Protein abundance in BRAF-inhibitor-adapted human K029A melanoma cells expressing LacZ (rows 1–391 of 6265)

K029A melanoma cells adapted to long-term BRAF inhibitor (PLX4032) treatment were transduced with a LacZ control construct and treated with vehicle only. Whole-cell lysates were analysed by multiplexed isobaric-tag mass spectrometry. The cells serve as the control for cells that overexpress RAB6B and RAB27A.

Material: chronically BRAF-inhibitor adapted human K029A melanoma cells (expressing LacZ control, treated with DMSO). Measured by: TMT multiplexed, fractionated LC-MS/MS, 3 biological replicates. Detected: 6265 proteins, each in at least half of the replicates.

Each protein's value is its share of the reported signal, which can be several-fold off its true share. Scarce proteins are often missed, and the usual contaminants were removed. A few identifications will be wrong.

Neuroblast differentiation-associated protein AHNAK (AHNAK): 0.23%; Nucleolar RNA helicase 2 (DDX21): 0.17%; Proliferation marker protein Ki-67 (MKI67): 0.16%; Filamin-B (FLNB): 0.15%; Myosin-9 (MYH9): 0.15%; Filamin-A (FLNA): 0.15%; DNA-dependent protein kinase catalytic subunit (PRKDC): 0.15%; Treacle protein (TCOF1): 0.15%; Talin-1 (TLN1): 0.15%; Far upstream element-binding protein 2 (KHSRP): 0.14%; Plectin (PLEC): 0.14%; Multifunctional protein CAD (CAD): 0.14%; A-kinase anchor protein 12 (AKAP12): 0.14%; Heat shock cognate 71 kDa protein (HSPA8): 0.13%; Nucleoprotein TPR (TPR): 0.13%.
Sodium/potassium-transporting ATPase subunit alpha-1 (ATP1A1): 0.13%; Nucleolin (NCL): 0.13%; Prelamin-A/C (LMNA): 0.13%; DNA topoisomerase 1 (TOP1): 0.13%; Heat shock protein HSP 90-alpha (HSP90AA1): 0.12%; PC4 and SFRS1-interacting protein (PSIP1): 0.12%; Eukaryotic translation initiation factor 3 subunit A (EIF3A): 0.12%; Clathrin heavy chain (CLTC): 0.12%; Splicing factor 3B subunit 2 (SF3B2): 0.12%; MICOS complex subunit MIC60 (IMMT): 0.12%; Alpha-enolase (ENO1): 0.12%; Tubulin alpha chain (TUBA1C): 0.12%; Bifunctional phosphoribosylaminoimidazole carboxylase/phosphoribosylaminoimidazole succinocarboxamide synthetase (PAICS): 0.11%; ATP-citrate synthase (ACLY): 0.11%; Microtubule-associated protein (MAP4): 0.11%.
Inosine-5'-monophosphate dehydrogenase 2 (IMPDH2): 0.11%; Alpha-actinin-4 (ACTN4): 0.11%; E3 ubiquitin-protein ligase UBR4 (UBR4): 0.11%; Triosephosphate isomerase (TPI1): 0.11%; Spectrin beta chain, non-erythrocytic 1 (SPTBN1): 0.11%; Glyceraldehyde-3-phosphate dehydrogenase (GAPDH): 0.11%; Histone H4 (H4C1): 0.11%; Elongation factor 2 (EEF2): 0.11%; Heat shock 70 kDa protein 4 (HSPA4): 0.11%; Actin, cytoplasmic 2 (ACTG1): 0.1%; Protein PRRC2C (PRRC2C): 0.1%; Importin-5 (IPO5): 0.1%; Cytoskeleton-associated protein 5 (CKAP5): 0.1%; Kinectin (KTN1): 0.1%; High mobility group protein B1 (HMGB1): 0.1%.
Endoplasmin (HSP90B1): 0.1%; T-complex protein 1 subunit theta (CCT8): 0.1%; Programmed cell death 11, isoform CRA_a (PDCD11): 0.1%; Heat shock protein HSP 90-beta (HSP90AB1): 0.1%; Large ribosomal subunit protein uL3 (RPL3): 0.1%; Stress-induced-phosphoprotein 1 (STIP1): 0.1%; Heat shock protein 105 kDa (HSPH1): 0.099%; Trifunctional purine biosynthetic protein adenosine-3 (GART): 0.098%; DNA topoisomerase 2-alpha (TOP2A): 0.098%; Cytoplasmic dynein 1 heavy chain 1 (DYNC1H1): 0.098%; Exportin-2 (CSE1L): 0.098%; Hypoxia up-regulated protein 1 (HYOU1): 0.098%; Hexokinase-1 (HK1): 0.096%; DNA topoisomerase 2-beta (TOP2B): 0.096%; Nuclear migration protein nudC (NUDC): 0.096%.
Coatomer subunit alpha (COPA): 0.096%; Stress-70 protein, mitochondrial (HSPA9): 0.096%; Nuclear mitotic apparatus protein 1 (NUMA1): 0.095%; 26S proteasome non-ATPase regulatory subunit 1 (PSMD1): 0.095%; U4/U6.U5 tri-snRNP-associated protein 1 (SART1): 0.095%; Myosin-10 (MYH10): 0.095%; Cofilin-1 (CFL1): 0.094%; Spectrin alpha chain, non-erythrocytic 1 (SPTAN1): 0.094%; Adenylyl cyclase-associated protein 1 (CAP1): 0.093%; Protein disulfide-isomerase (P4HB): 0.093%; L-lactate dehydrogenase B chain (LDHB): 0.093%; Sister chromatid cohesion protein PDS5 homolog A (PDS5A): 0.092%; Calpastatin (CAST): 0.092%; Fatty acid synthase (FASN): 0.092%; 116 kDa U5 small nuclear ribonucleoprotein component (EFTUD2): 0.091%.
Myb-binding protein 1A (MYBBP1A): 0.091%; Cullin-associated NEDD8-dissociated protein 1 (CAND1): 0.091%; U5 small nuclear ribonucleoprotein 200 kDa helicase (SNRNP200): 0.091%; Pre-mRNA-processing-splicing factor 8 (PRPF8): 0.091%; Proteasome adapter and scaffold protein ECM29 (ECPAS): 0.09%; Ras GTPase-activating-like protein IQGAP1 (IQGAP1): 0.09%; Heterogeneous nuclear ribonucleoprotein K (HNRNPK): 0.089%; C-1-tetrahydrofolate synthase, cytoplasmic (MTHFD1): 0.089%; Small ribosomal subunit protein RACK1 (RACK1): 0.089%; Telomere-associated protein RIF1 (RIF1): 0.088%; Insulin-like growth factor 2 mRNA-binding protein 1 (IGF2BP1): 0.088%; Clustered mitochondria protein homolog (CLUH): 0.087%; Splicing factor 3B subunit 3 (SF3B3): 0.087%; Isoleucine--tRNA ligase, cytoplasmic (IARS1): 0.087%; Ribonucleoside-diphosphate reductase subunit M2 (RRM2): 0.087%.
Sister chromatid cohesion protein PDS5 homolog B (PDS5B): 0.087%; Calnexin (CANX): 0.086%; cDNA FLJ60124, highly similar to Mitochondrial dicarboxylate carrier (B4DLN1): 0.086%; Pyruvate kinase PKM (PKM): 0.085%; Histone H2B (HIST1H2BN): 0.085%; Nuclear pore complex protein Nup93 (NUP93): 0.085%; SWI/SNF complex subunit SMARCC1 (SMARCC1): 0.085%; Chromodomain-helicase-DNA-binding protein 4 (CHD4): 0.084%; Coatomer subunit beta' (COPB2): 0.084%; T-complex protein 1 subunit gamma (CCT3): 0.084%; X-ray repair cross-complementing protein 5 (XRCC5): 0.084%; Transitional endoplasmic reticulum ATPase (VCP): 0.084%; Gem-associated protein 5 (GEMIN5): 0.083%; Eukaryotic translation initiation factor 3 subunit L (EIF3L): 0.082%; Biorientation of chromosomes in cell division protein 1-like 1 (BOD1L1): 0.082%.
Phosphoglycerate mutase 1 (PGAM1): 0.082%; Replication factor C subunit 1 (RFC1): 0.082%; HEAT repeat-containing protein 1 (HEATR1): 0.082%; EH domain-containing protein 4 (EHD4): 0.082%; Mitochondrial proton/calcium exchanger protein (LETM1): 0.082%; Kinesin light chain 2 (KLC2): 0.082%; 26S proteasome regulatory subunit 8 (PSMC5): 0.082%; Proliferation-associated protein 2G4 (PA2G4): 0.081%; Peptidyl-prolyl cis-trans isomerase A (PPIA): 0.081%; Bifunctional glutamate/proline--tRNA ligase (EPRS1): 0.081%; Glucose-6-phosphate isomerase (GPI): 0.081%; Matrin-3 (MATR3): 0.081%; Elongation factor 1-alpha 1 (EEF1A1): 0.08%; Transferrin receptor protein 1 (TFRC): 0.08%; Protein disulfide-isomerase A4 (PDIA4): 0.08%.
Ribosome-binding protein 1 (RRBP1): 0.08%; Nucleophosmin (NPM1): 0.08%; Nuclear pore complex protein Nup205 (NUP205): 0.08%; Ribosomal protein S6 kinase alpha-3 (RPS6KA3): 0.079%; X-ray repair cross-complementing protein 6 (XRCC6): 0.079%; Splicing factor 3B subunit 1 (SF3B1): 0.079%; Protein-glutamine gamma-glutamyltransferase 2 (TGM2): 0.079%; Nestin (NES): 0.079%; Nicotinamide phosphoribosyltransferase (NAMPT): 0.079%; Glycogen phosphorylase, brain form (PYGB): 0.079%; Structural maintenance of chromosomes protein 1A (SMC1A): 0.079%; Dihydropyrimidinase-related protein 2 (DPYSL2): 0.079%; Threonine--tRNA ligase 1, cytoplasmic (TARS1): 0.078%; Eukaryotic translation initiation factor 4B (EIF4B): 0.078%; Vinculin (VCL): 0.078%.
182 kDa tankyrase-1-binding protein (TNKS1BP1): 0.078%; Y-box-binding protein 3 (YBX3): 0.078%; Lupus La protein (SSB): 0.078%; pre-rRNA 2'-O-ribose RNA methyltransferase FTSJ3 (FTSJ3): 0.078%; Protein phosphatase methylesterase 1 (PPME1): 0.078%; Structural maintenance of chromosomes protein 2 (SMC2): 0.078%; Eukaryotic translation initiation factor 4 gamma 1 (EIF4G1): 0.077%; Phosphoribosylformylglycinamidine synthase (PFAS): 0.077%; Large ribosomal subunit protein uL10 (RPLP0): 0.077%; Leucine-rich repeat flightless-interacting protein 1 (LRRFIP1): 0.076%; DnaJ homolog subfamily B member 1 (DNAJB1): 0.076%; Splicing factor, proline- and glutamine-rich (SFPQ): 0.076%; E3 SUMO-protein ligase RanBP2 (RANBP2): 0.076%; Poly [ADP-ribose] polymerase 1 (PARP1): 0.076%; Leucine-rich PPR motif-containing protein, mitochondrial (LRPPRC): 0.076%.
Prostaglandin E synthase 3 (PTGES3): 0.076%; E3 ubiquitin-protein ligase TRIP12 (TRIP12): 0.076%; Mitochondrial adenyl nucleotide antiporter SLC25A24 (SLC25A24): 0.076%; Splicing factor 3A subunit 1 (SF3A1): 0.076%; 4F2 cell-surface antigen heavy chain (SLC3A2): 0.075%; Large ribosomal subunit protein uL14 (RPL23): 0.075%; 60 kDa heat shock protein, mitochondrial (HSPD1): 0.075%; Staphylococcal nuclease domain-containing protein 1 (SND1): 0.075%; Glucose-6-phosphate 1-dehydrogenase (G6PD): 0.075%; Tripeptidyl-peptidase 2 (TPP2): 0.074%; 26S proteasome non-ATPase regulatory subunit 2 (PSMD2): 0.074%; Stalled ribosome sensor GCN1 (GCN1): 0.074%; Large ribosomal subunit protein eL6 (RPL6): 0.074%; Calreticulin (CALR): 0.074%; Vimentin (VIM): 0.073%.
DNA mismatch repair protein Msh2 (MSH2): 0.073%; Proliferating cell nuclear antigen (PCNA): 0.073%; Protein ELYS (AHCTF1): 0.072%; DNA replication licensing factor MCM6 (MCM6): 0.072%; Heterogeneous nuclear ribonucleoprotein R (HNRNPR): 0.072%; SWI/SNF complex subunit SMARCC2 (SMARCC2): 0.072%; U4/U6 small nuclear ribonucleoprotein Prp3 (PRPF3): 0.072%; Nucleolar protein 58 (NOP58): 0.071%; Caldesmon (CALD1): 0.071%; 40S ribosomal protein SA (RPSA): 0.071%; Myoferlin (MYOF): 0.071%; ATP-dependent RNA helicase DDX3X (DDX3X): 0.071%; Heat shock protein beta-1 (HSPB1): 0.071%; Asparagine synthetase [glutamine-hydrolyzing] (ASNS): 0.071%; Lamin-B1 (LMNB1): 0.071%.
Ubiquitin-ribosomal protein eS31 fusion protein (RPS27A): 0.07%; Fructose-bisphosphate aldolase A (ALDOA): 0.07%; Nuclear pore complex protein Nup153 (NUP153): 0.07%; Phosphoglycerate kinase 1 (PGK1): 0.07%; ATPase family AAA domain-containing protein 3B (ATAD3B): 0.07%; Pinin (PNN): 0.07%; Liprin-beta-1 (PPFIBP1): 0.07%; Sarcoplasmic/endoplasmic reticulum calcium ATPase 2 (ATP2A2): 0.07%; Rho-associated protein kinase 2 (ROCK2): 0.07%; Moesin (MSN): 0.069%; GMP synthase [glutamine-hydrolyzing] (GMPS): 0.069%; Heterogeneous nuclear ribonucleoprotein U-like protein 2 (HNRNPUL2): 0.069%; Importin subunit beta-1 (KPNB1): 0.069%; Nucleolar protein 56 (NOP56): 0.068%; Large ribosomal subunit protein eL19 (RPL19): 0.068%.
Polyribonucleotide nucleotidyltransferase 1, mitochondrial (PNPT1): 0.068%; Large ribosomal subunit protein uL1 (RPL10A): 0.068%; Kinesin-1 heavy chain (KIF5B): 0.068%; Double-stranded RNA-specific adenosine deaminase (ADAR): 0.068%; Protein transport protein Sec24C (SEC24C): 0.068%; Large ribosomal subunit protein eL31 (RPL31): 0.068%; Small ribosomal subunit protein eS6 (RPS6): 0.068%; Thioredoxin-dependent peroxide reductase, mitochondrial (PRDX3): 0.068%; Centrosomal protein of 170 kDa (CEP170): 0.068%; Small ribosomal subunit protein uS5 (RPS2): 0.068%; MICAL-like protein 1 (MICALL1): 0.067%; Heterogeneous nuclear ribonucleoprotein U (HNRNPU): 0.067%; Thyroid hormone receptor-associated protein 3 (THRAP3): 0.067%; Ubiquitin-associated protein 2-like (UBAP2L): 0.067%; T-complex protein 1 subunit delta (CCT4): 0.067%.
Cytochrome c (CYCS): 0.067%; Septin-9 (SEPTIN9): 0.066%; Dolichyl-diphosphooligosaccharide--protein glycosyltransferase subunit 2 (RPN2): 0.066%; T-complex protein 1 subunit beta (CCT2): 0.066%; Apoptotic chromatin condensation inducer in the nucleus (ACIN1): 0.066%; Early endosome antigen 1 (EEA1): 0.066%; 3-hydroxyacyl-CoA dehydrogenase type-2 (HSD17B10): 0.066%; Myristoylated alanine-rich C-kinase substrate (MARCKS): 0.066%; T-complex protein 1 subunit alpha (TCP1): 0.066%; GrpE protein homolog 1, mitochondrial (GRPEL1): 0.066%; RNA-binding protein FXR2 (FXR2): 0.066%; Transketolase (TKT): 0.066%; Tyrosine-protein kinase BAZ1B (BAZ1B): 0.066%; Microtubule-actin cross-linking factor 1, isoforms 1/2/3/5 (MACF1): 0.066%; Jupiter microtubule associated homolog 2 (JPT2): 0.066%.
RNA-binding protein 28 (RBM28): 0.066%; Elongin-A (ELOA): 0.065%; Heterogeneous nuclear ribonucleoprotein M (HNRNPM): 0.065%; Annexin A5 (ANXA5): 0.065%; Elongation factor 1-gamma (EEF1G): 0.065%; Nucleosome-remodeling factor subunit BPTF (BPTF): 0.064%; Probable ATP-dependent RNA helicase DDX46 (DDX46): 0.064%; RRP12-like protein (RRP12): 0.064%; Structural maintenance of chromosomes protein 4 (SMC4): 0.064%; Eukaryotic translation initiation factor 3 subunit B (EIF3B): 0.064%; Serrate RNA effector molecule homolog (SRRT): 0.064%; RuvB-like 2 (RUVBL2): 0.064%; Trifunctional enzyme subunit alpha, mitochondrial (HADHA): 0.064%; N-alpha-acetyltransferase 15, NatA auxiliary subunit (NAA15): 0.064%; ATP-dependent DNA/RNA helicase DHX36 (DHX36): 0.063%.
Small subunit processome component 20 homolog (UTP20): 0.063%; Heterogeneous nuclear ribonucleoprotein L (HNRNPL): 0.063%; Serine-threonine kinase receptor-associated protein (STRAP): 0.063%; Tubulin beta-2A chain (TUBB2A): 0.063%; Condensin complex subunit 1 (NCAPD2): 0.063%; Hepatoma-derived growth factor (HDGF): 0.063%; Protein disulfide-isomerase A3 (PDIA3): 0.063%; DnaJ homolog subfamily A member 1 (DNAJA1): 0.063%; Protein phosphatase 1G (PPM1G): 0.063%; MYND-type zinc finger-containing chromatin reader ZMYND8 (ZMYND8): 0.063%; AP-2 complex subunit beta (AP2B1): 0.063%; Elongation factor Tu, mitochondrial (TUFM): 0.063%; RNA-binding protein 25 (RBM25): 0.063%; Beta tropomyosin isoform (TPM2): 0.062%; Cullin-1 (CUL1): 0.062%.
Lamina-associated polypeptide 2, isoform alpha (TMPO): 0.062%; Probable ATP-dependent RNA helicase DDX47 (DDX47): 0.062%; Dynamin-1-like protein (DNM1L): 0.062%; Procollagen galactosyltransferase 1 (COLGALT1): 0.062%; Dolichyl-diphosphooligosaccharide--protein glycosyltransferase subunit 1 (RPN1): 0.061%; Puromycin-sensitive aminopeptidase (NPEPPS): 0.061%; RNA cytidine acetyltransferase (NAT10): 0.061%; Msx2-interacting protein (SPEN): 0.061%; Eukaryotic translation initiation factor 5B (EIF5B): 0.061%; Band 4.1-like protein 2 (EPB41L2): 0.061%; Leucine-rich repeat-containing protein 59 (LRRC59): 0.06%; Arginine--tRNA ligase, cytoplasmic (RARS1): 0.06%; DNA replication licensing factor MCM3 (MCM3): 0.06%; SUMO-activating enzyme subunit 2 (UBA2): 0.06%; Golgi apparatus protein 1 (GLG1): 0.06%.
Nuclear pore complex protein Nup214 (NUP214): 0.06%; Vacuolar protein sorting-associated protein 35 (VPS35): 0.06%; ATP-binding cassette sub-family F member 2 (ABCF2): 0.06%; Eukaryotic translation initiation factor 3 subunit E (EIF3E): 0.06%; Golgin subfamily B member 1 (GOLGB1): 0.06%; Ubiquitin carboxyl-terminal hydrolase 14 (USP14): 0.06%; Golgi-specific brefeldin A-resistance guanine nucleotide exchange factor 1 (GBF1): 0.06%; Alanine--tRNA ligase, cytoplasmic (AARS1): 0.06%; Protein RCC2 (RCC2): 0.059%; PAT complex subunit CCDC47 (CCDC47): 0.059%; Protein unc-45 homolog A (UNC45A): 0.059%; Ubiquitin carboxyl-terminal hydrolase 7 (USP7): 0.059%; 60S ribosomal protein L29 (RPL29): 0.059%; Cell cycle and apoptosis regulator protein 2 (CCAR2): 0.059%; Apoptosis-inducing factor 1, mitochondrial (AIFM1): 0.059%.
Pre-mRNA-processing factor 6 (PRPF6): 0.058%; Heat shock 70 kDa protein 1B (HSPA1B): 0.058%; Nucleolar and coiled-body phosphoprotein 1 (NOLC1): 0.058%; 17S U2 SnRNP complex component HTATSF1 (HTATSF1): 0.058%; Regulator of chromosome condensation (RCC1): 0.058%; Death-inducer obliterator 1 (DIDO1): 0.058%; Peroxiredoxin-1 (PRDX1): 0.058%; Small nuclear ribonucleoprotein Sm D2 (SNRPD2): 0.058%; Small ribosomal subunit protein eS4, X isoform (RPS4X): 0.058%; Electron transfer flavoprotein subunit alpha, mitochondrial (ETFA): 0.058%; Annexin A6 (ANXA6): 0.058%; Nucleolar transcription factor 1 (UBTF): 0.058%; 26S proteasome non-ATPase regulatory subunit 11 (PSMD11): 0.058%; Histone H1.3 (H1-3): 0.057%; Methionine--tRNA ligase, cytoplasmic (MARS1): 0.057%.
Caprin-1 (CAPRIN1): 0.057%; Transcription intermediary factor 1-beta (TRIM28): 0.057%; Phosphopentomutase (PGM2): 0.057%; Ribosome biogenesis protein BMS1 homolog (BMS1): 0.057%; Tropomyosin alpha-1 chain (TPM1): 0.057%; 26S proteasome non-ATPase regulatory subunit 12 (PSMD12): 0.056%; Plastin-3 (PLS3): 0.056%; Obg-like ATPase 1 (OLA1): 0.056%; Src substrate cortactin (CTTN): 0.056%; RNA helicase aquarius (AQR): 0.056%; Large ribosomal subunit protein eL8 (RPL7A): 0.056%; Solute carrier family 25 member 3 (SLC25A3): 0.056%; Mitochondrial import inner membrane translocase subunit Tim21 (TIMM21): 0.056%; Laminin subunit beta-1 (LAMB1): 0.056%; DNA replication licensing factor MCM7 (MCM7): 0.055%.
T-complex protein 1 subunit eta (CCT7): 0.055%; Lysine--tRNA ligase (KARS1): 0.055%; Mitochondrial import receptor subunit TOM70 (TOMM70): 0.055%; Nucleolar complex protein 3 homolog (NOC3L): 0.055%; Aminopeptidase N (ANPEP): 0.055%; Tryptophan--tRNA ligase, cytoplasmic (WARS1): 0.055%; Glycine--tRNA ligase (GARS1): 0.055%; Large ribosomal subunit protein uL30 (RPL7): 0.055%; Eukaryotic peptide chain release factor GTP-binding subunit ERF3A (GSPT1): 0.055%; Nucleolar protein 14 (NOP14): 0.055%; NAD(P) transhydrogenase, mitochondrial (NNT): 0.055%; T-complex protein 1 subunit epsilon (CCT5): 0.055%; DNA-directed RNA polymerase II subunit RPB1 (POLR2A): 0.054%; DnaJ homolog subfamily C member 7 (DNAJC7): 0.054%; Cation-independent mannose-6-phosphate receptor (IGF2R): 0.054%.
Exportin-1 (XPO1): 0.054%; Cold shock domain-containing protein E1 (CSDE1): 0.054%; Ubiquitin-like modifier-activating enzyme 1 (UBA1): 0.054%; Annexin A1 (ANXA1): 0.054%; Probable ATP-dependent RNA helicase DDX5 (DDX5): 0.054%; Leukotriene A-4 hydrolase (LTA4H): 0.054%; Far upstream element-binding protein 1 (FUBP1): 0.054%; 26S proteasome regulatory subunit 4 (PSMC1): 0.054%; RNA-binding motif protein, X chromosome (RBMX): 0.053%; Thrombospondin-1 (THBS1): 0.053%; Poly(rC)-binding protein 2 (PCBP2): 0.053%; Probable ATP-dependent RNA helicase DDX27 (DDX27): 0.053%; Leucine--tRNA ligase, cytoplasmic (LARS1): 0.053%; Bifunctional purine biosynthesis protein ATIC (ATIC): 0.053%; Phosphoserine aminotransferase (PSAT1): 0.053%.
14-3-3 protein zeta/delta (YWHAZ): 0.053%; Kinesin-like protein KIF11 (KIF11): 0.053%; Nucleolar protein 6 (NOL6): 0.053%; Cullin-4B (CUL4B): 0.053%; Transformation/transcription domain-associated protein (TRRAP): 0.053%; D-3-phosphoglycerate dehydrogenase (PHGDH): 0.053%; Interleukin enhancer-binding factor 2 (ILF2): 0.053%; ATP-dependent RNA helicase DDX1 (DDX1): 0.053%; Serine hydroxymethyltransferase, mitochondrial (SHMT2): 0.053%; Pescadillo homolog (PES1): 0.053%; Ornithine aminotransferase, mitochondrial (OAT): 0.053%; Constitutive coactivator of PPAR-gamma-like protein 1 (FAM120A): 0.052%; DNA excision repair protein ERCC-6-like (ERCC6L): 0.052%; Adenosylhomocysteinase (AHCY): 0.052%; 26S proteasome regulatory subunit 6A (PSMC3): 0.052%.
U3 small nucleolar RNA-associated protein 14 homolog A (UTP14A): 0.052%; Proteasome subunit alpha type-7 (PSMA7): 0.052%; Adenylate kinase 2, mitochondrial (AK2): 0.052%; Ras GTPase-activating protein-binding protein 1 (G3BP1): 0.052%; 2-oxoglutarate dehydrogenase complex component E1 (OGDH): 0.052%; Protein transport protein Sec23B (SEC23B): 0.052%; DNA replication licensing factor MCM2 (MCM2): 0.052%; WASH complex subunit 2C (WASHC2C): 0.052%; Catenin delta-1 (CTNND1): 0.052%; DNA (cytosine-5)-methyltransferase 1 (DNMT1): 0.052%; Protein strawberry notch homolog 1 (SBNO1): 0.052%; ATP-dependent DNA helicase Q1 (RECQL): 0.051%; C-Jun-amino-terminal kinase-interacting protein 4 (SPAG9): 0.051%; Large ribosomal subunit protein uL18 (RPL5): 0.051%; FACT complex subunit SPT16 (SUPT16H): 0.051%.
ATP-dependent RNA helicase A (DHX9): 0.051%; Alpha-actinin-1 (ACTN1): 0.051%; Peptidyl-prolyl cis-trans isomerase FKBP4 (FKBP4): 0.051%; Chromosome-associated kinesin KIF4A (KIF4A): 0.051%; B-cell receptor-associated protein 31 (BCAP31): 0.051%; LIM and SH3 domain protein 1 (LASP1): 0.051%; 28S rRNA (cytosine(4447)-C(5))-methyltransferase (NOP2): 0.051%; Alpha-2-macroglobulin receptor-associated protein (LRPAP1): 0.051%; Transaldolase (TALDO1): 0.051%; Keratin, type I cytoskeletal 18 (KRT18): 0.051%; Protein diaphanous homolog 1 (DIAPH1): 0.051%; Cytoskeleton-associated protein 4 (CKAP4): 0.051%; DNA mismatch repair protein Msh6 (MSH6): 0.05%; Multifunctional procollagen lysine hydroxylase and glycosyltransferase LH3 (PLOD3): 0.05%; 5'-3' exoribonuclease 2 (XRN2): 0.05%.
Large ribosomal subunit protein P2 (RPLP2): 0.05%.

Very large proteins such as AHNAK, plectin, DNA-PKcs (PRKDC), filamins and Ki-67 rank at the top, partly because their many peptides add to the summed signal. The high placing of the proliferation marker Ki-67 and of nucleolar proteins DDX21 and TCOF1 fits rapidly dividing cells.